**SAUSA300_2332, Heat shock protein in Staphylococcus aureus [A0A0H2XH81]**

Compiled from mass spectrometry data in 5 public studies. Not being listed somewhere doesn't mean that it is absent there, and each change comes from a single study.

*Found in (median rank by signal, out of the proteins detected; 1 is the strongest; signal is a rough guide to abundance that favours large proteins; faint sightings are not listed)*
cultured cells | rank 930 of 1500 (5 studies, 730 to 1100)

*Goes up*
16 h vs 3 h of growth [cells of Staphylococcus aureus USA300 LAC grown in TSB]: 2.2× (n=4)
growth on bovine serum vs growth on BHI [Staphylococcus aureus JE2 (MRSA) cultures grown on agar]: 3.3× (n=5)

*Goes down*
growth in milk vs growth on BHI [Staphylococcus aureus JE2 (MRSA) cultures grown on agar]: 2.7× (n=5)
growth in milk vs growth on bovine serum [Staphylococcus aureus JE2 (MRSA) cultures grown on agar]: 8.6× (n=5)